**SLITRK5 SLIT and NTRK-like protein 5, Homo sapiens**

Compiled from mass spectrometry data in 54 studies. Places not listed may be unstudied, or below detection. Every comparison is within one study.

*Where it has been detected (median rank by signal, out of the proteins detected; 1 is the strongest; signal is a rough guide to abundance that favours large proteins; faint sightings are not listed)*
- sputum | no. 500 of 960 (1 study)
- cerebrospinal fluid | no. 780 of 1300 (5 studies, 430 to 830)
- prefrontal cortex | no. 3700 of 8500 (1 study)
- HEK293T cells (Homo sapiens with Severe acute respiratory syndrome coronavirus 2) | no. 3600 of 5200 (1 study)
- cerebral cortex | no. 3800 of 5500 (1 study)
- KG-1a cells | no. 4000 of 6000 (1 study)
- SUM159PT cells | no. 3900 of 5500 (1 study)
- HEK293 cells | no. 4700 of 8000 (2 studies, 4700 to 4800)
- HEK293T cells | no. 4700 of 7700 (10 studies, middle half 3400 to 5100)
- iPSC-derived neural cells | no. 4900 of 8300 (1 study)
- BT-549 cells | no. 4900 of 7500 (1 study)
- D283 Med cells | no. 5800 of 9600 (1 study)

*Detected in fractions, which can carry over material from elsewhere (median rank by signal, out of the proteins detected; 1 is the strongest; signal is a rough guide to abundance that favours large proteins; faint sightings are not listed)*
- L363 cells, cell surface | no. 300 of 3000 (1 study)
- T128 cells, cell surface | no. 300 of 2800 (1 study)
- HEK293T cells, extracellular vesicles | no. 470 of 2300 (4 studies, 430 to 600)

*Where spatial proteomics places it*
- plasma membrane | HEK293 cells
- endoplasmic reticulum | iNeurons

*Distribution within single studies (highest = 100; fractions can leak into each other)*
- autonomic ganglia cancer cell lines 100, lung cancer cell lines 45, breast cancer cell lines 36, pleura cancer cell lines 24, down to large intestine cancer cell lines 8
- MDA-MB-157 cells 100, T47D cells 24, SUM149PT cells 19, CAL-51 cells 17, down to HCC38 cells 12
- SUM185PE cells 100, HCC2157 cells 82, HCC1599 cells 78, MDA-MB-453 cells 64, down to MDA-MB-231 cells 30
- REH cells cell surface 100, BEL-1 cells cell surface 20

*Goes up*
- 10-week cortical organoids differentiated from human induced pluripotent stem cells vs human induced pluripotent stem cells (UCLiOO017-A-1 line); cortical organoids (IDMA medium) vs undifferentiated iPSCs: quantified only in IDMA organoid (n=3)
- human HEK293T cells; cPDS vs untreated: 1.6× (n=5)
- H9 human embryonic stem cells differentiating into induced neurons by NGN2 induction; day 1 vs day 0 of neuronal differentiation: 2.4× (n=2)
- H9 human embryonic stem cells differentiating into induced neurons by NGN2 induction; day 2 vs day 0 of neuronal differentiation: 2.8× (n=2)
- H9 human embryonic stem cells differentiating into induced neurons by NGN2 induction; day 4 vs day 0 of neuronal differentiation: 3.5× (n=2)
- H9 human embryonic stem cells differentiating into induced neurons by NGN2 induction; day 6 vs day 0 of neuronal differentiation: 3.4× (n=2); this study has 3 more such comparisons
- human KOLF2.1J iPSCs differentiated into neurons in culture; day 7 of neuronal differentiation vs undifferentiated iPSCs: 2.6× (n=5)
- human KOLF2.1J iPSCs differentiated into neurons in culture; day 10 of neuronal differentiation vs undifferentiated iPSCs: 2.8× (n=5)
- human KOLF2.1J iPSCs differentiated into neurons in culture; day 14 of neuronal differentiation vs undifferentiated iPSCs: 4.3× (n=5)
- human KOLF2.1J iPSCs differentiated into neurons in culture; day 21 of neuronal differentiation vs undifferentiated iPSCs: 5.3× (n=5)
- human KOLF2.1J iPSCs differentiated into neurons in culture; day 28 of neuronal differentiation vs undifferentiated iPSCs: 3.8× (n=5)
- human ReNcell neural stem cells differentiated into neurons; day 8 vs day 0 of neuronal induction, 2D culture: 1.6× (n=2)
- human ReNcell neural stem cells differentiated into neurons; day 18 vs day 0 of neuronal induction, 2D culture: 1.3× (n=2)

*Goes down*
- cerebrospinal fluid from human patients; subarachnoid hemorrhage vs control: 1.7× (n=4)
- human HEK293T cells; MG132 vs DMSO in complete medium: 2.2× (n=4)
- human HEK293T cells; MG132 vs DMSO in cysteine-free medium: 2.2× (n=4)
- human HEK293T cells; MLN4924 vs DMSO in cysteine-free medium: 1.5× (n=4)
- human HEK293T cells; MARCHF6 knockout vs non-targeting control: 1.5× (n=3)
- induced hepatocytes differentiated from human iPSCs in culture vs human induced pluripotent stem cells; induced hepatocytes vs iPSCs, both control: quantified only in iPSC control (n=5)
- human iPSC-derived cells carrying doxycycline-inducible NGN2, cultured feeder-free; day 7 of neuronal induction vs undifferentiated iPSCs: 2.9× (n=3)
- human iPSC-derived cells carrying doxycycline-inducible NGN2, cultured feeder-free; day 14 of neuronal induction vs undifferentiated iPSCs: 1.9× (n=3)
- human induced pluripotent stem cells 201B7 vs human dermal fibroblasts HDF1388 in culture; iPSC 201B7 vs parental dermal fibroblasts: quantified only in Fibroblasts (n=3)
- human induced pluripotent stem cell-derived retinal pigment epithelium monolayers; 48 h after enzymatic dissociation vs undissociated monolayer: 1.4× (n=3)

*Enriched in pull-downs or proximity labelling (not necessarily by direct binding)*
- streptavidin pull-downs of biotinylated proteins from human HEK293 cells; TurboID-CFTR WT pull-down vs non-transfected cells: quantified only in TurboID-CFTR WT (n=4)
- cell surface of human 293T cells; biotinylated glycoproteins vs non-biotinylated background, parental cells: 92× (n=4)
- cell surface of human 293T cells; biotinylated glycoproteins vs non-biotinylated background, TECPR2 mutant cells: 230× (n=4)
- streptavidin pull-downs from human HEK293T cells; miniTurbo-CSNK1G1 (30 min biotin) vs miniTurbo-V5 alone (60 min biotin): quantified only in CK1γ1 bait (n=3)
- streptavidin pull-downs from human HEK293T cells; miniTurbo-CSNK1G2 (30 min biotin) vs miniTurbo-V5 alone (60 min biotin): quantified only in CK1γ2 bait (n=3)
- streptavidin pull-downs from human HEK293T cells; miniTurbo-CSNK1G3 (30 min biotin) vs miniTurbo-V5 alone (60 min biotin): quantified only in CK1γ3 bait (n=3)
- BioID streptavidin pull-downs from human HEK293T cells; TRMT112-BirA* pull-down vs BirA* alone: quantified only in TRMT112 WT (n=5)
- Virotrap particle anti-FLAG pull-downs from human HEK293T cells; PXN N-terminal proteoform pull-down vs eDHFR control: 2.2× (n=3)
- StcE E447D mucin pull-downs from human OVCAR-3 ovarian cancer cell lysate vs human OVCAR-3 ovarian cancer cell lysate; StcE E447D pull-down vs unenriched lysate: 3600× (n=3)